Title: Uncharacterized protein (CHLRE_16g684900v5), Chlamydomonas reinhardtii

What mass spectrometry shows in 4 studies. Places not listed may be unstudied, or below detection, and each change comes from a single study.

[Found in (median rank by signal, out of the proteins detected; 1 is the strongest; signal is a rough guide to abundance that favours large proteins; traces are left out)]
* cultured cells: rank 3100 of 9200 (2 studies, 2900 to 3300)

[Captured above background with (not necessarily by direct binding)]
* HA-tagged uL5 pull-down (chloramphenicol) vs untagged control pull-down [anti-HA pull-downs from Chlamydomonas reinhardtii cells]: 29-fold (n=3)
* HA-tagged uS3 pull-down (chloramphenicol) vs wild-type untagged control pull-down [anti-HA pull-downs from Chlamydomonas reinhardtii cells]: quantified only in uS3 chloramphenicol (n=3)
* uL5c-HA pull-down vs untagged control, both at 25 °C [anti-HA pull-downs of plastid ribosomes (uL5c-HA) from Chlamydomonas reinhardtii CC-1690 cells vs anti-HA pull-downs from Chlamydomonas reinhardtii CC-1690 cells without HA-tagged protein]: quantified only in L5-HA 25C (n=3)